**Proteome of Bacteroides thetaiotaomicron grown on glucose in defined minimal medium [1-372 of 1863]**

Bacteroides thetaiotaomicron, a common gut commensal, was grown anaerobically for 8 hours in a defined minimal medium with glucose as the sole carbon source. The glucose had been dissolved in dilute sodium hydroxide, as were the protein sources used in parallel cultures. Cell pellets were digested whole and proteins were quantified by spectral counting.

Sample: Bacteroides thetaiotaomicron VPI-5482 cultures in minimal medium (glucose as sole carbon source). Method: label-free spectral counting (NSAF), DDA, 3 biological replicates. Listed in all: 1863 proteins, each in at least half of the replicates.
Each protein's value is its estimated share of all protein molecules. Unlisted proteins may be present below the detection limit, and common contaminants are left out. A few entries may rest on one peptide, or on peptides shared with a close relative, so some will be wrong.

Gene name,Name,Amount (%)
BT_4263,Glyceraldehyde-3-phosphate dehydrogenase (EC 1.2.1.-),1.6
rplL,Large ribosomal subunit protein bL12,1.5
BT_1435,YtxH domain-containing protein,1.4
tuf,Elongation factor Tu,1.4
rplO,Large ribosomal subunit protein uL15,1.2
BT_2830,DNA-binding protein HU-beta,1.1
pckA,Phosphoenolpyruvate carboxykinase (ATP),1.1
BT_3840,Putative RNA-binding protein rbpA,0.98
BT_2812,Alkyl hydroperoxide reductase C (EC 1.11.1.26) (Peroxiredoxin) (Thioredoxin peroxidase),0.95
BT_0418,Outer membrane porin F,0.79
BT_3723,Putative outer membrane protein OmpH,0.72
rpsJ,Small ribosomal subunit protein uS10,0.7
lowQ_bin.43_Cage2_BGKAALBD_00540,,0.69
BT_0174,NifU homolog involved in Fe-S cluster formation,0.69
BT_2570,Glutamate decarboxylase (EC 4.1.1.15),0.68
rpmE2,Large ribosomal subunit protein bL31B,0.68
rpsQ1,Small ribosomal subunit protein uS17A,0.67
BT_3823,Putative bacterioferritin-related protein,0.65
BT_1691,Fructose-bisphosphate aldolase,0.64
BT_2844,TPR domain protein,0.63
tsf,Elongation factor Ts,0.63
rplC,Large ribosomal subunit protein uL3,0.61
rplD,Large ribosomal subunit protein uL4,0.61
rplN,Large ribosomal subunit protein uL14,0.61
rpmG,Large ribosomal subunit protein bL33,0.58
BT_1685,Lactoylglutathione lyase and related protein,0.57
rplU,Large ribosomal subunit protein bL21,0.56
BT_0631a,Winged helix-turn-helix domain-containing protein,0.55
rpsU,30S ribosomal protein S21,0.55
tpiA,Triosephosphate isomerase,0.54
pgk,Phosphoglycerate kinase,0.54
mdh,Malate dehydrogenase,0.52
BT_1104,Small heat shock protein,0.51
BT_0914a,DUF4295 domain-containing protein,0.51
BT_4345,30S ribosomal protein S1,0.5
rpsO,Small ribosomal subunit protein uS15,0.5
BT_0216,Putative rubrerythrin,0.5
rpsS,Small ribosomal subunit protein uS19,0.49
serC,Phosphoserine aminotransferase,0.48
rpmD,Large ribosomal subunit protein uL30,0.47
tpx,Thiol peroxidase (Tpx) (EC 1.11.1.24) (Peroxiredoxin tpx) (Prx) (Thioredoxin peroxidase) (Thioredoxin-dependent peroxiredoxin),0.47
BT_4614,META domain-containing protein,0.47
BT_3182,Rubrerythrin,0.45
eno,Enolase,0.44
BT_1373,Ferritin (EC 1.16.3.2),0.44
BT_2165,Two-component system response regulator,0.43
acpP,Acyl carrier protein,0.43
fusA,Elongation factor G,0.43
rpmC,Large ribosomal subunit protein uL29,0.42
rpmH,Large ribosomal subunit protein bL34,0.42
rpsB,Small ribosomal subunit protein uS2,0.42
BT_0173,GGGtGRT protein,0.41
BT_2409,Putative TonB-dependent outer membrane protein,0.41
rpmB,Large ribosomal subunit protein bL28,0.38
amb_Cage1_bin.62_01037,,0.38
rplE,Large ribosomal subunit protein uL5,0.37
groEL,Chaperonin GroEL,0.37
BT_1688,Biotin carboxyl carrier protein (BCCP),0.35
rpmA,Large ribosomal subunit protein bL27,0.34
rpsK,Small ribosomal subunit protein uS11,0.34
rplX,Large ribosomal subunit protein uL24,0.34
dnaK,Chaperone protein DnaK,0.34
BT_1194,"Outer membrane protein, OmpA family",0.34
rplB,Large ribosomal subunit protein uL2,0.34
rpsE,Small ribosomal subunit protein uS5,0.34
BT_1152,D-3-phosphoglycerate dehydrogenase,0.34
rplS,Large ribosomal subunit protein bL19,0.33
groES,Co-chaperonin GroES,0.33
rplW,50S ribosomal protein L23,0.33
efp,Elongation factor P,0.32
BT_0766,TPR_REGION domain-containing protein,0.32
BT_1979,Meso-diaminopimelate D-dehydrogenase (DAPDH) (Meso-DAP dehydrogenase) (EC 1.4.1.16),0.32
BT_3901a,Conserved hypothetical membrane protein,0.31
BT_2741,Sigma-54 modulation protein,0.31
rpsG,Small ribosomal subunit protein uS7,0.31
rplV,Large ribosomal subunit protein uL22,0.3
BT_1499,DNA-binding protein HU,0.3
BT_0807,"DnaK suppressor protein, putative",0.3
rplA,Large ribosomal subunit protein uL1,0.29
nagB,Glucosamine-6-phosphate deaminase,0.29
rpsD,Small ribosomal subunit protein uS4,0.29
BT_2157,3-keto-disaccharide hydrolase,0.28
rplK,Large ribosomal subunit protein uL11,0.28
BT_3055,Succinate dehydrogenase iron-sulfur protein,0.28
rplM,50S ribosomal protein L13,0.27
BT_2229,Thioredoxin,0.27
rplI,Large ribosomal subunit protein bL9,0.27
BT_3054,Succinate dehydrogenase flavoprotein subunit,0.27
BT_1107,Ferritin (EC 1.16.3.2),0.27
BT_2055,Putative biopolymer transport protein,0.27
BT_2272,Chromosome partition protein Smc,0.26
BT_2074,Acetohydroxy-acid isomeroreductase,0.26
BT_0883,zf-RING_7 domain-containing protein,0.26
BT_2269,SusD homolog,0.26
frr,Ribosome-recycling factor,0.25
AB6-1_Cage3_bin.98_01002,,0.25
rpsR,Small ribosomal subunit protein bS18,0.25
BT_2978,Transcriptional regulator,0.25
BT_3841,FKBP-type peptidyl-prolyl cis-transisomerase (Trigger factor),0.25
BT_0261,Relaxosome protein TraM,0.25
BT_2510,Malate dehydrogenase,0.24
BT_2977,Peptidyl-prolyl cis-trans isomerase (EC 5.2.1.8),0.24
BT_3981,"Type II secretion system (T2SS), protein M",0.23
BT_3852,Major outer membrane protein OmpA,0.23
BT_0655,Superoxide dismutase (EC 1.15.1.1),0.23
BT_1847,"Transcriptional regulator, AraC/XylS family",0.23
rplR,Large ribosomal subunit protein uL18,0.23
rpsC,Small ribosomal subunit protein uS3,0.23
rplF,Large ribosomal subunit protein uL6,0.22
rpsL,Small ribosomal subunit protein uS12,0.22
BT_0373,Mannose-6-phosphate isomerase,0.22
BT_0574,RNA polymerase Rpb6,0.22
BT_3358,3-oxoacyl-[acyl-carrier-protein] synthase 2 (EC 2.3.1.179),0.21
BT_1391,Bacterial outer membrane protein,0.21
BT_3263,deoxyribose-phosphate aldolase (EC 4.1.2.4) (2-deoxy-D-ribose 5-phosphate aldolase),0.21
BT_0370,Galactokinase,0.21
BT_0900,Putative tetratricopeptide repeat family protein,0.21
rpoC,DNA-directed RNA polymerase subunit beta',0.21
BT_2268,SusC homolog,0.21
BT_4188,Enoyl-[acyl-carrier-protein] reductase,0.21
BT_1331,DUF4494 domain-containing protein,0.21
rpsM,Small ribosomal subunit protein uS13,0.21
BT_0157,DUF4251 domain-containing protein,0.2
rplQ,Large ribosomal subunit protein bL17,0.2
BT_0646,OMP_b-brl_2 domain-containing protein,0.2
BT_1548,Phosphoglucomutase phosphomannomutase,0.2
BT_3771,3-oxoacyl-[acyl-carrier-protein] reductase (EC 1.1.1.100),0.2
asd,Aspartate-semialdehyde dehydrogenase (ASA dehydrogenase) (ASADH) (EC 1.2.1.11) (Aspartate-beta-semialdehyde dehydrogenase),0.2
BT_1686,Propionyl-CoA carboxylase beta chain,0.19
guaB,Inosine-5'-monophosphate dehydrogenase (IMP dehydrogenase) (IMPD) (IMPDH) (EC 1.1.1.205),0.19
BT_3724,Cationic outer membrane protein,0.19
BT_4368,TPR_REGION domain-containing protein,0.19
nqrA,Na(+)-translocating NADH-quinone reductase subunit A,0.19
rpmI,Large ribosomal subunit protein bL35,0.19
BT_0329,Ketoisovalerate oxidoreductase subunit vorA,0.19
rpsN,Small ribosomal subunit protein uS14,0.19
pnp,Polyribonucleotide nucleotidyltransferase,0.19
BT_4738,Formate acetyltransferase (EC 2.3.1.54) (Pyruvate formate-lyase),0.18
BT_2437,DUF4136 domain-containing protein,0.18
pyrE,Orotate phosphoribosyltransferase,0.18
rpsH,Small ribosomal subunit protein uS8,0.18
rpsI,Small ribosomal subunit protein uS9,0.18
rpoA,DNA-directed RNA polymerase subunit alpha,0.18
gdhA,Glutamate dehydrogenase,0.18
AB6-1_Cage3_bin.98_02280,,0.17
pfp,Pyrophosphate--fructose 6-phosphate 1-phosphotransferase,0.17
nusA,Transcription termination/antitermination protein NusA,0.17
BT_3866,carbamoyl-phosphate synthase (glutamine-hydrolyzing) (EC 6.3.5.5) (Carbamoyl-phosphate synthetase ammonia chain),0.17
glsA,Glutaminase,0.17
BT_2059,Protein TonB,0.17
BT_2256,Fumarate hydratase class I (EC 4.2.1.2),0.17
leuB,3-isopropylmalate dehydrogenase,0.17
rpsF,Small ribosomal subunit protein bS6,0.16
clpB,Chaperone protein ClpB,0.16
BT_4371,Peptidyl-prolyl cis-trans isomerase,0.16
BT_2493,"ROK family transcriptional repressor, with glucokinase domain",0.16
nusG,Transcription termination/antitermination protein NusG,0.15
BT_1428,ABM domain-containing protein,0.15
BT_1659,Fructose-bisphosphate aldolase class I,0.15
BT_0410,Sporulation related,0.15
BT_1106,Fructose-bisphosphate aldolase class I,0.15
rpoB,DNA-directed RNA polymerase subunit beta,0.14
glyQS,Glycine--tRNA ligase (EC 6.1.1.14) (Glycyl-tRNA synthetase) (GlyRS),0.14
BT_2757,L-asparaginase II,0.14
rplP,Large ribosomal subunit protein uL16,0.14
BT_1375,Aspartokinase (EC 2.7.2.4),0.14
pyrH,Uridylate kinase,0.14
purC,Phosphoribosylaminoimidazole-succinocarboxamide synthase,0.14
BT_0504,TonB-dependent outer membrane receptor,0.14
gpmI,"2,3-bisphosphoglycerate-independent phosphoglycerate mutase",0.14
rplY,Large ribosomal subunit protein bL25,0.14
pgi,Glucose-6-phosphate isomerase,0.14
BT_3760,argininosuccinate synthase (EC 6.3.4.5) (Citrulline--aspartate ligase),0.14
nqrC,Na(+)-translocating NADH-quinone reductase subunit C,0.14
BT_1293,Alpha-glucan phosphorylase,0.13
BT_1747,Pyruvate-flavodoxin oxidoreductase,0.13
pfkA2,ATP-dependent 6-phosphofructokinase 2,0.13
lowQ_bin.43_Cage2_BGKAALBD_00247,,0.13
BT_1452,Putative outer membrane protein,0.13
BT_1312,Serine protease,0.13
BT_3568,SusD homolog,0.13
mgsA,Methylglyoxal synthase (MGS) (EC 4.2.3.3),0.13
BT_2415,Aminotransferase (EC 2.6.1.-),0.13
BT_2263,Putative lipoprotein,0.13
rpsP,Small ribosomal subunit protein bS16,0.13
BT_0854,DNA methylase,0.12
adk,Adenylate kinase,0.12
BT_1804,Electron transfer flavoprotein beta-subunit,0.12
BT_0748,ribose-phosphate diphosphokinase (EC 2.7.6.1) (Phosphoribosyl pyrophosphate synthase),0.12
ribBA,Riboflavin biosynthesis protein RibBA,0.12
BT_3802,Peptidyl-prolyl cis-trans isomerase (PPIase) (EC 5.2.1.8),0.12
BT_2079,Peptidyl-prolyl cis-trans isomerase (EC 5.2.1.8),0.12
lysS,Lysine--tRNA ligase,0.12
purA,Adenylosuccinate synthetase,0.12
infA,Translation initiation factor IF-1,0.12
BT_2736,50S ribosomal protein L10,0.12
BT_2841,Pyruvate kinase (EC 2.7.1.40),0.12
rplT,Large ribosomal subunit protein bL20,0.12
BT_4676,Putative periplasmic protein,0.12
BT_3560,TonB-dependent receptor,0.12
BT_4312,serine--tRNA ligase (EC 6.1.1.11) (Seryl-tRNA synthetase),0.12
BT_2053,Biopolymer transporter ExbD,0.12
glyA,Serine hydroxymethyltransferase,0.12
guaA2,Putative GMP synthase [glutamine-hydrolyzing] 2,0.12
BT_1613,Outer membrane chaperone Skp (OmpH),0.11
clpP,ATP-dependent Clp protease proteolytic subunit,0.11
BT_0128,Lipoprotein,0.11
BT_4205,Acyl-[acyl-carrier-protein]--UDP-N-acetylglucosamine O-acyltransferase,0.11
BT_3925,Nucleoside diphosphate kinase,0.11
thrS,Threonine--tRNA ligase,0.11
lpxC/fabZ,Bifunctional enzyme LpxC/FabZ,0.11
BT_3232,Gluconate 5-dehydrogenase,0.11
BT_3193,Putative coenzyme A transferase,0.11
BT_1871,Retaining alpha-galactosidase,0.11
BT_2052,Putative membrane protein,0.11
fabH2,Beta-ketoacyl-[acyl-carrier-protein] synthase III 2,0.11
BT_1365,DUF3127 domain-containing protein,0.11
BT_3872,Pseudouridine synthase (EC 5.4.99.-),0.11
BT_3562,DUF5689 domain-containing protein,0.1
leuC,3-isopropylmalate dehydratase large subunit,0.1
BT_4611,Putative bacterioferritin co-migratory protein,0.1
BT_4612,Saccharopine dehydrogenase,0.1
BT_1859,3-isopropylmalate dehydratase (EC 4.2.1.33),0.1
BT_3561,DUF5689 domain-containing protein,0.1
htpG,Chaperone protein HtpG,0.1
BT_1573,Porin-like protein,0.1
BT_4336,Thioredoxin reductase (EC 1.8.1.9),0.1
BT_2158,Putative dehydrogenase,0.1
BT_2070,Citrate synthase,0.1
gpmA2,"2,3-bisphosphoglycerate-dependent phosphoglycerate mutase 2",0.1
atpA,ATP synthase subunit alpha,0.1
greA,Transcription elongation factor GreA (Transcript cleavage factor GreA),0.1
ilvD,Dihydroxy-acid dehydratase,0.1
rbfA,Ribosome-binding factor A,0.1
BT_3950,Phosphoglucomutase/phosphomannomutase,0.1
BT_0735,Aspartate decarboxylase AsdA,0.1
purD,Phosphoribosylamine--glycine ligase (EC 6.3.4.13) (GARS) (Glycinamide ribonucleotide synthetase) (Phosphoribosylglycinamide synthetase),0.099
purL,Phosphoribosylformylglycinamidine synthase,0.098
BT_4595,DUF5606 domain-containing protein,0.098
proS,Proline--tRNA ligase,0.098
floA,Flotillin-like protein FloA,0.097
aroC,Chorismate synthase,0.097
BT_0623,UDP-glucose 4-epimerase (EC 5.1.3.2),0.096
tal,Probable transaldolase,0.095
BT_1969,NADP-dependent malate dehydrogenase,0.095
BT_2262,DUF5012 domain-containing protein,0.095
BT_1789,Aminopeptidase,0.095
BT_4204,PRiA4b ORF-3-like protein,0.094
nqrF,Na(+)-translocating NADH-quinone reductase subunit F,0.094
gmd,"GDP-mannose 4,6-dehydratase (EC 4.2.1.47) (GDP-D-mannose dehydratase)",0.094
pheS,Phenylalanine--tRNA ligase alpha subunit,0.093
infB,Translation initiation factor IF-2,0.093
BT_1579,DUF4468 domain-containing protein,0.093
BT_2438,OMP_b-brl domain-containing protein,0.091
rny,Ribonuclease Y,0.091
BT_1336,Putative translation initiation inhibitor,0.09
BT_1914,Thioredoxin,0.09
secD,Multifunctional fusion protein,0.089
grpE,Protein GrpE,0.088
BT_1806,Acyl-CoA dehydrogenase,0.088
BT_3892,branched-chain-amino-acid transaminase (EC 2.6.1.42),0.088
BT_2264,Outer membrane protein Omp121,0.088
BT_0910,"Magnesium chelatase, subunit I",0.087
AB5-1_Cage1_bin.90_00587,"Uroporphyrinogen-III synthase HemD, putative",0.087
BT_0970,D-ribitol-5-phosphate phosphatase,0.086
BT_3145,DUF4442 domain-containing protein,0.084
ychF,Ribosome-binding ATPase YchF,0.084
BT_0408,YtxH domain-containing protein,0.084
recA,Protein RecA,0.084
BT_1971,Catalase (EC 1.11.1.6),0.083
pyrG,CTP synthase,0.083
BT_3241,SusD homolog,0.083
leuA,2-isopropylmalate synthase (EC 2.3.3.13) (Alpha-IPM synthase) (Alpha-isopropylmalate synthase),0.082
BT_3742,DUF5018 domain-containing protein,0.081
BT_0517,Flavodoxin,0.081
BT_3240,SusC homolog,0.08
BT_2755,Aspartate ammonia-lyase,0.08
BT_3808,Nucleotidyltransferase family protein,0.08
BT_0347,Transketolase,0.079
BT_3934,Putative phospho-2-dehydro-3-deoxyheptonate aldolase/chorismate mutase,0.079
rho,Transcription termination factor Rho (EC 3.6.4.-) (ATP-dependent helicase Rho),0.078
BT_0219,Thioredoxin C-2,0.078
tyrS,Tyrosine--tRNA ligase,0.077
BT_2566,HIT family protein,0.077
BT_3361a,DUF4254 domain-containing protein,0.077
BT_3569,SusC homolog,0.077
BT_2261,Lipid-binding hydrolase,0.077
ffh,Signal recognition particle protein (Fifty-four homolog),0.076
BT_4503,MaoC-like domain-containing protein,0.076
pfkA1,ATP-dependent 6-phosphofructokinase 1,0.076
ileS,Isoleucine--tRNA ligase,0.076
BT_4310,NADPH-dependent glutamate synthase small chain,0.075
ftsA,Cell division protein FtsA,0.075
BT_2145,Vitamin B12-dependent ribonucleotide reductase (EC 1.17.4.1),0.074
BT_1292,Thiol:disulfide interchange protein,0.074
BT_0333,"4Fe-4S ferredoxin, iron-sulfur binding protein",0.074
BT_3407,ABC transporter ATP-binding protein,0.073
ftsZ,Cell division protein FtsZ,0.073
BT_3443,YqeY-like protein,0.073
BT_4592,Preprotein translocase subunit YajC,0.073
BT_1185,OmpA-related protein,0.073
BT_3239,SusC homolog,0.073
rnr,Ribonuclease R (RNase R) (EC 3.1.13.1),0.072
BT_0679,Cation efflux system protein czcB,0.072
BT_1915,Biotin carboxylase (EC 6.3.4.14) (Acetyl-coenzyme A carboxylase biotin carboxylase subunit A),0.072
BT_2072,Aconitate hydratase A (EC 4.2.1.3) (Iron-responsive protein-like) (RNA-binding protein),0.071
gyrB,DNA gyrase subunit B (EC 5.6.2.2),0.071
lysA,Diaminopimelate decarboxylase,0.071
tatA,Sec-independent protein translocase protein TatA,0.071
def,Peptide deformylase,0.071
BT_2837,2-oxoglutarate synthase subunit korB,0.07
BT_3238,SusD homolog,0.07
BT_3147,Fimbrillin family protein,0.07
BT_0955,HlyD_D23 domain-containing protein,0.069
BT_3848,Peptidyl-prolyl cis-trans isomerase,0.069
BT_0645,OMP_b-brl domain-containing protein,0.069
guaA1,GMP synthase [glutamine-hydrolyzing] 1,0.068
BT_0627,Probable transcriptional regulatory protein BT_0627,0.068
BT_4699,"Putative hydrolase, haloacid dehalogenase-like hydrolase",0.067
BT_3567,Periplasmic beta-glucosidase,0.067
BT_4220,Flotillin-like protein,0.067
BT_3864,tryptophan--tRNA ligase (EC 6.1.1.2),0.067
der,GTPase Der,0.067
map,Methionine aminopeptidase (MAP) (MetAP) (EC 3.4.11.18) (Peptidase M),0.067
argF',N-succinylornithine carbamoyltransferase,0.067
BT_2687,Cation efflux system protein,0.067
BT_1911,7-alpha-hydroxysteroid dehydrogenase,0.067
BT_2542,Putative haloacid dehalogenase-like hydrolase,0.066
BT_3237,Substrate import-associated zinc metallohydrolase lipoprotein,0.066
BT_3392,Nitroreductase,0.066
BT_1207,Glycerate dehydrogenase (NADH-dependent),0.066
BT_3339,AcrA/AcrE family multidrug resistance protein,0.065
BT_3146,TenA family transcriptional activator-like protein,0.065
dut,Deoxyuridine 5'-triphosphate nucleotidohydrolase,0.065
BT_0313,Flavodoxin,0.065
BT_0784,Putative RNA-binding protein,0.065
BT_4373,Putative lipoprotein,0.064
mreB,Cell shape-determining protein MreB,0.064
BT_1955,Putative cell wall biogenesis protein,0.064
BT_2260,Outer membrane protein Omp121,0.063
pdxJ,Pyridoxine 5'-phosphate synthase,0.063
spt,Serine palmitoyltransferase,0.063
BT_0330,Ketoisovalerate oxidoreductase subunit vorA,0.063
BT_2076,Acetolactate synthase small subunit (AHAS) (ALS) (EC 2.2.1.6) (Acetohydroxy-acid synthase small subunit),0.063
BT_2156,Putative sugar phosphate isomerase/epimerase,0.062
BT_0550,Putative glycerophosphodiester phosphodiesterase,0.061
gltX,Glutamate--tRNA ligase,0.061
BT_3922,Putative ThiJ family intracellular protease/amidase,0.061
BT_1218,Abasic site processing protein (EC 3.4.-.-),0.061
BT_1325,glutamine--tRNA ligase (EC 6.1.1.18),0.061
BT_2207,tRNA threonylcarbamoyladenosine biosynthesis protein TsaE (t(6)A37 threonylcarbamoyladenosine biosynthesis protein TsaE),0.061
pyrF,Orotidine 5'-phosphate decarboxylase,0.061
metG,Methionine--tRNA ligase,0.06
rimP,Ribosome maturation factor RimP,0.06
AB6-1_Cage3_bin.98_01628,,0.06
purH,Bifunctional purine biosynthesis protein PurH,0.06
BT_0312,2-oxoisovalerate dehydrogenase beta subunit,0.06
BT_1151,DUF1015 domain-containing protein,0.06
BT_1356,Putative capsule polysaccharide export protein,0.06
BT_2836,2-oxoglutarate synthase subunit korA,0.059
rpmF,Large ribosomal subunit protein bL32,0.059
BT_3716,Rhodanese-like protein,0.059
BT_1493,N-acetyltransferase domain-containing protein,0.059
BT_4586,Histidine triad (HIT) protein,0.059
BT_4211,phosphoribosylformylglycinamidine cyclo-ligase (EC 6.3.3.1) (AIR synthase) (Phosphoribosyl-aminoimidazole synthetase),0.059
BT_0237,Dipeptidyl-peptidase (EC 3.4.14.-),0.058
BT_3736,YtxH domain-containing protein,0.058
BT_3756,Transcriptional regulator,0.058
pheT,Phenylalanine--tRNA ligase beta subunit,0.058
BT_2090,Methylmalonyl-CoA mutase large subunit,0.058
gcvH,Glycine cleavage system H protein,0.058
BT_1923,O-acetylhomoserine (Thiol)-lyase,0.057

The most abundant proteins are the ones expected in a fast-growing anaerobe: glycolytic enzymes such as glyceraldehyde-3-phosphate dehydrogenase, fructose-bisphosphate aldolase and triosephosphate isomerase, elongation factors Tu and Ts, and many ribosomal proteins. Phosphoenolpyruvate carboxykinase also ranks high, consistent with the fumarate branch of Bacteroides fermentation. Several iron- and oxidative-stress proteins are prominent, including alkyl hydroperoxide reductase, rubrerythrins and ferritin.